# phosphatidylinositol-3-phosphatase (5569471) in Aedes aegypti

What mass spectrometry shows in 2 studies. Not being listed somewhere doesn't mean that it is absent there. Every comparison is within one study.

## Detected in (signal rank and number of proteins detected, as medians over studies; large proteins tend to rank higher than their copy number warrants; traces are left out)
• testis (Aedes aegypti with Wolbachia pipientis); #1200 of 2400 (1 study)
• midgut; #1700 of 2900 (1 study)

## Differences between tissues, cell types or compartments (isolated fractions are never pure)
• Aedes aegypti | early embryo vs testis | quantified only in testis (n=3)